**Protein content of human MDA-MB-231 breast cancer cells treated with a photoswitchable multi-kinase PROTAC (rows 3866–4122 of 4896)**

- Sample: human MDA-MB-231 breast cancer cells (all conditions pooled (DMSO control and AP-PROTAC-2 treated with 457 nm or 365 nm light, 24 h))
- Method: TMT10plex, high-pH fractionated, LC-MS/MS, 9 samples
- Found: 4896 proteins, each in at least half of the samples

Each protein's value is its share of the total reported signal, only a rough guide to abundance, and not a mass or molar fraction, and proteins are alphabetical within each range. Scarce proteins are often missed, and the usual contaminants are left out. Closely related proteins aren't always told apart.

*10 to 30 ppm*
AAGAB (Alpha- and gamma-adaptin-binding protein p34); AATF (Protein AATF); ABHD11 (sn-1-specific diacylglycerol lipase ABHD11); ABI2 (Abl interactor 2); ABL2 (Tyrosine-protein kinase ABL2); ACADSB (Short/branched chain specific acyl-CoA dehydrogenase, mitochondrial); ACSF3 (Malonate--CoA ligase ACSF3, mitochondrial); ACSL5 (Long-chain-fatty-acid--CoA ligase 5); ACYP2 (Acylphosphatase-2); AFG2B (ATPase family gene 2 protein homolog B); AKAP11 (A-kinase anchor protein 11); AKT2 (RAC-beta serine/threonine-protein kinase); AMBRA1 (Activating molecule in BECN1-regulated autophagy protein 1); ANKRD28 (Serine/threonine-protein phosphatase 6 regulatory ankyrin repeat subunit A); AP1S1 (AP-1 complex subunit sigma-1A); APOBEC3B/APOBEC3D (DNA dC->dU-editing enzyme APOBEC-3B); ARHGEF12 (Rho guanine nucleotide exchange factor 12); ARK2N (Protein ARK2N); ATG16L1 (Autophagy-related protein 16-1); ATG5 (Autophagy protein 5); ATP6V1F (V-type proton ATPase subunit F); BCL2L1 (Bcl-2-like protein 1); BPHL (Serine hydrolase BPHL); BSDC1 (BSD domain-containing protein 1); C1D (Nuclear nucleic acid-binding protein C1D); C1orf198 (Uncharacterized protein C1orf198); C2CD5 (C2 domain-containing protein 5); CASC3 (Protein CASC3).
CASP7 (Caspase-7); CBX2 (Chromobox protein homolog 2); CCDC12 (Coiled-coil domain-containing protein 12); CCDC9 (Coiled-coil domain-containing protein 9); CCNYL1 (Cyclin-Y-like protein 1); CDC123 (Translation initiation factor eIF2 assembly protein); CDC42EP3 (Cdc42 effector protein 3); CDKN2AIPNL (CDKN2AIP N-terminal-like protein); CLDND1 (Claudin domain-containing protein 1); CLEC16A (Protein CLEC16A); CLPB (Mitochondrial disaggregase); COL13A1 (Collagen alpha-1(XIII) chain); COMMD5 (COMM domain-containing protein 5); COMMD6 (COMM domain-containing protein 6); CPTP (Ceramide-1-phosphate transfer protein); CREB1/ATF1/CREM (Cyclic AMP-responsive element-binding protein 1); CRLF3 (Cytokine receptor-like factor 3); CTDP1 (RNA polymerase II subunit A C-terminal domain phosphatase); CTU2 (Cytoplasmic tRNA 2-thiolation protein 2); CUEDC2 (CUE domain-containing protein 2); DERPC (Decreased expression in renal and prostate cancer protein); DGKZ (Diacylglycerol kinase zeta); DGUOK (Deoxyguanosine kinase, mitochondrial); DHRS4/DHRS4L1 (Dehydrogenase/reductase SDR family member 4); DHX57 (Putative ATP-dependent RNA helicase DHX57); DNAH3 (Dynein axonemal heavy chain 3); EBAG9 (Receptor-binding cancer antigen expressed on SiSo cells); ECSIT (Evolutionarily conserved signaling intermediate in Toll pathway, mitochondrial).
ECT2 (Protein ECT2); EMG1 (Ribosomal RNA small subunit methyltransferase NEP1); EPHB2 (Ephrin type-B receptor 2); EPN2 (Epsin-2); ERLEC1 (Endoplasmic reticulum lectin 1); FASTKD2 (FAST kinase domain-containing protein 2, mitochondrial); FBXO21 (F-box only protein 21); FKBP7 (Peptidyl-prolyl cis-trans isomerase FKBP7); FMO3 (Flavin-containing monooxygenase 3); FUNDC2 (FUN14 domain-containing protein 2); GABARAP (Gamma-aminobutyric acid receptor-associated protein); GAR1 (H/ACA ribonucleoprotein complex subunit 1); GINS1 (DNA replication complex GINS protein PSF1); GORAB (RAB6-interacting golgin); GSPT2 (Eukaryotic peptide chain release factor GTP-binding subunit ERF3B); GSTCD (Glutathione S-transferase C-terminal domain-containing protein); GTF2H3 (General transcription factor IIH subunit 3); GUF1 (Translation factor GUF1, mitochondrial); GXYLT1 (Glucoside xylosyltransferase 1); HACD2 (Very-long-chain (3R)-3-hydroxyacyl-CoA dehydratase 2); HARS2 (Histidine--tRNA ligase, mitochondrial); HAUS4 (HAUS augmin-like complex subunit 4); HDAC7 (Histone deacetylase 7); HERC5 (E3 ISG15--protein ligase HERC5); HMMR (Hyaluronan mediated motility receptor); HPSE (Heparanase); HSD17B8 ((3R)-3-hydroxyacyl-CoA dehydrogenase); HSP90AB4P (Putative heat shock protein HSP 90-beta 4).
IER3IP1 (Immediate early response 3-interacting protein 1); IFNGR1 (Interferon gamma receptor 1); INPP5F (Phosphatidylinositide phosphatase SAC2); INTS12 (Integrator complex subunit 12); ISCA2 (Iron-sulfur cluster assembly 2 homolog, mitochondrial); ITPR1/ITPR2 (Inositol 1,4,5-trisphosphate-gated calcium channel ITPR1); KAT8 (Histone acetyltransferase KAT8); KATNAL1 (Katanin p60 ATPase-containing subunit A-like 1); KHNYN (Protein KHNYN); KRAS (GTPase KRas); LAMTOR1 (Ragulator complex protein LAMTOR1); LIN7C (Protein lin-7 homolog C); LIX1L (LIX1-like protein); LPIN1 (Phosphatidate phosphatase LPIN1); LSM1 (U6 snRNA-associated Sm-like protein LSm1); LSM7 (U6 snRNA-associated Sm-like protein LSm7); LSM8 (U6 snRNA-associated Sm-like protein LSm8); MED15 (Mediator of RNA polymerase II transcription subunit 15); MED29 (Mediator of RNA polymerase II transcription subunit 29); METTL16 (RNA N(6)-adenosine-methyltransferase METTL16); METTL26 (Methyltransferase-like 26); MRTFB (Myocardin-related transcription factor B); MSI2 (RNA-binding protein Musashi homolog 2); MYLK2 (Myosin light chain kinase 2, skeletal/cardiac muscle); MYO1G (Unconventional myosin-Ig); NAA16 (N-alpha-acetyltransferase 16, NatA auxiliary subunit); NCKIPSD (NCK-interacting protein with SH3 domain); NDUFA12 (NADH dehydrogenase [ubiquinone] 1 alpha subcomplex subunit 12).
NDUFB1 (NADH dehydrogenase [ubiquinone] 1 beta subcomplex subunit 1); NDUFB8 (NADH dehydrogenase [ubiquinone] 1 beta subcomplex subunit 8, mitochondrial); NDUFS5 (NADH dehydrogenase [ubiquinone] iron-sulfur protein 5); NEU1 (Sialidase-1); NHP2 (H/ACA ribonucleoprotein complex subunit 2); NIFK (MKI67 FHA domain-interacting nucleolar phosphoprotein); NMNAT1 (Nicotinamide/nicotinic acid mononucleotide adenylyltransferase 1); NOA1 (Nitric oxide-associated protein 1); NQO2 (Ribosyldihydronicotinamide dehydrogenase [quinone]); NSMCE3 (Non-structural maintenance of chromosomes element 3 homolog); NT5DC2 (5'-nucleotidase domain-containing protein 2); NTMT1 (N-terminal Xaa-Pro-Lys N-methyltransferase 1); NUDT19 (Acyl-coenzyme A diphosphatase NUDT19); NUDT2 (Bis(5'-nucleosyl)-tetraphosphatase [asymmetrical]); NUDT3 (Diphosphoinositol polyphosphate phosphohydrolase 1); NUP107 (Nuclear pore complex protein Nup107); ORC4 (Origin recognition complex subunit 4); OTUD7B (OTU domain-containing protein 7B); PAIP2 (Polyadenylate-binding protein-interacting protein 2); PANK4 (4'-phosphopantetheine phosphatase); PARPBP (PCNA-interacting partner); PCID2 (PCI domain-containing protein 2); PDCL (Phosducin-like protein); PDPK1 (3-phosphoinositide-dependent protein kinase 1); PDXP (Chronophin); PEX14 (Peroxisomal membrane protein PEX14); PFKFB2 (6-phosphofructo-2-kinase/fructose-2,6-bisphosphatase 2); PGM2L1 (Glucose 1,6-bisphosphate synthase).
PHACTR4 (Phosphatase and actin regulator 4); PHLDB1 (Pleckstrin homology-like domain family B member 1); PI4KB (Phosphatidylinositol 4-kinase beta); PIGU (GPI-anchor transamidase component PIGU); PIK3R4 (Phosphoinositide 3-kinase regulatory subunit 4); PIP5K1C (Phosphatidylinositol 4-phosphate 5-kinase type-1 gamma); PKP3 (Plakophilin-3); PLEKHG3 (Pleckstrin homology domain-containing family G member 3); PNKD (Probable thioesterase PNKD); PNPO (Pyridoxine-5'-phosphate oxidase); POLB (DNA polymerase beta); POLD2 (DNA polymerase delta subunit 2); POU2F1 (POU domain, class 2, transcription factor 1); PPIC (Peptidyl-prolyl cis-trans isomerase C); PPP1R11 (E3 ubiquitin-protein ligase PPP1R11); PPP1R13B (Apoptosis-stimulating of p53 protein 1); PPP1R2/PPP1R2B (Protein phosphatase inhibitor 2); PRCC (Proline-rich protein PRCC); PRKACB (cAMP-dependent protein kinase catalytic subunit beta); PSMB9 (Proteasome subunit beta type-9); PSMG3 (Proteasome assembly chaperone 3); PTEN (Phosphatidylinositol 3,4,5-trisphosphate 3-phosphatase and dual-specificity protein phosphatase PTEN); PTGR1 (Prostaglandin reductase 1); PTPN14 (Tyrosine-protein phosphatase non-receptor type 14); PTPRF (Receptor-type tyrosine-protein phosphatase F); RAB29 (Ras-related protein Rab-7L1); RAB2B (Ras-related protein Rab-2B); RAB3D (Ras-related protein Rab-3D).
RABEP2 (Rab GTPase-binding effector protein 2); RAD51C (DNA repair protein RAD51 homolog 3); RALBP1 (RalA-binding protein 1); RARS2 (Probable arginine--tRNA ligase, mitochondrial); RBM34 (RNA-binding protein 34); REEP3 (Receptor expression-enhancing protein 3); RIC8B (Chaperone Ric-8B); RIOK2 (Serine/threonine-protein kinase RIO2); RIPOR1 (Rho family-interacting cell polarization regulator 1); RNASEH2C (Ribonuclease H2 subunit C); RNF121/RNF175 (E3 ubiquitin ligase RNF121); RPL36AL (Ribosomal protein eL42-like); RPS6KB2 (Ribosomal protein S6 kinase beta-2); RRP9 (U3 small nucleolar RNA-interacting protein 2); RTKN (Rhotekin); RTL8C/RTL8B/RTL8A (Retrotransposon Gag-like protein 8C); SCAF1 (Splicing factor, arginine/serine-rich 19); SCAF11 (Protein SCAF11); SDE2 (Splicing regulator SDE2); SEPTIN6 (Septin-6); SERPINE2 (Glia-derived nexin); SF3B5 (Splicing factor 3B subunit 5); SHARPIN (Sharpin); SIK3 (Serine/threonine-protein kinase SIK3); SLC25A19 (Mitochondrial thiamine pyrophosphate carrier); SLC30A7 (Zinc transporter 7); SLC35F6 (Solute carrier family 35 member F6); SLC67A1 (Solute carrier family 67 member A1).
SLC6A6 (Sodium- and chloride-dependent taurine transporter); SMARCB1 (SWI/SNF-related matrix-associated actin-dependent regulator of chromatin subfamily B member 1); SNX18 (Sorting nexin-18); SP1 (Transcription factor Sp1); SRBD1 (S1 RNA-binding domain-containing protein 1); STAMBPL1 (AMSH-like protease); STARD9 (StAR-related lipid transfer protein 9); STAT5B/STAT5A (Signal transducer and activator of transcription 5B); STK4 (Serine/threonine-protein kinase 4); STX10 (Syntaxin-10); TACC2 (Transforming acidic coiled-coil-containing protein 2); TDP2 (Tyrosyl-DNA phosphodiesterase 2); TEX10 (Testis-expressed protein 10); TGFB1I1 (Transforming growth factor beta-1-induced transcript 1 protein); THADA (tRNA (32-2'-O)-methyltransferase regulator THADA); THOC6 (THO complex subunit 6); TIA1 (Cytotoxic granule associated RNA binding protein TIA1); TIMM21 (Mitochondrial import inner membrane translocase subunit Tim21); TLK2/TLK1 (Serine/threonine-protein kinase tousled-like 2); TMEM181 (Transmembrane protein 181); TMEM205 (Transmembrane protein 205); TMEM245 (Transmembrane protein 245); TMEM9 (Proton-transporting V-type ATPase complex assembly regulator TMEM9); TNFAIP8 (Tumor necrosis factor alpha-induced protein 8); TOM1 (Target of Myb1 membrane trafficking protein); TONSL (Tonsoku-like protein); TOP3A (DNA topoisomerase 3-alpha); TOPBP1 (DNA topoisomerase 2-binding protein 1).
TP53I3 (Quinone oxidoreductase PIG3); TRADD (Tumor necrosis factor receptor type 1-associated DEATH domain protein); TRAPPC6B (Trafficking protein particle complex subunit 6B); TRAPPC9 (Trafficking protein particle complex subunit 9); TRIM3 (Tripartite motif-containing protein 3); TRMT61A (tRNA (adenine(58)-N(1))-methyltransferase catalytic subunit TRMT61A); TRRAP (Transformation/transcription domain-associated protein); TSPYL5 (Testis-specific Y-encoded-like protein 5); TSR3 (18S rRNA aminocarboxypropyltransferase); TTC19 (Tetratricopeptide repeat protein 19, mitochondrial); TTC5 (Tetratricopeptide repeat protein 5); TXN2 (Thioredoxin, mitochondrial); TXNIP (Thioredoxin-interacting protein); UBE2L6 (Ubiquitin/ISG15-conjugating enzyme E2 L6); UBE2Q1 (Ubiquitin-conjugating enzyme E2 Q1); UBE2R2 (Ubiquitin-conjugating enzyme E2 R2); UPF3B (Regulator of nonsense transcripts 3B); URM1 (Ubiquitin-related modifier 1); UTP23 (rRNA-processing protein UTP23 homolog); VPS26B (Vacuolar protein sorting-associated protein 26B); WDFY1 (WD repeat and FYVE domain-containing protein 1); WDR20 (WD repeat-containing protein 20); WDR37 (WD repeat-containing protein 37); WDR46 (WD repeat-containing protein 46); WDR74 (WD repeat-containing protein 74); WDR75 (WD repeat-containing protein 75); XPO6 (Exportin-6); YIPF6 (Protein YIPF6).
ZBTB8OS (Protein archease); ZC3H7B (Zinc finger CCCH domain-containing protein 7B); ZDHHC5 (Palmitoyltransferase ZDHHC5); ZFYVE1 (Zinc finger FYVE domain-containing protein 1); ZMIZ2/ZMIZ1 (Zinc finger MIZ domain-containing protein 2).